# AAK1 (AP2 associated kinase 1) in Chlorocebus sabaeus

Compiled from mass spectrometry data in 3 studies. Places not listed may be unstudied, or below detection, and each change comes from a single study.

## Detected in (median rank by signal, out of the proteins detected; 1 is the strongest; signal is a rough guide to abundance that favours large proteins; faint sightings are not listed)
  Vero E6 cells (Chlorocebus sabaeus with Severe acute respiratory syndrome coronavirus 2)  #2400 of 5300 (2 studies, 2300 to 2400)
  COS-7 cells  #3100 of 7900 (1 study)
  Vero E6 cells  #2800 of 6100 (1 study)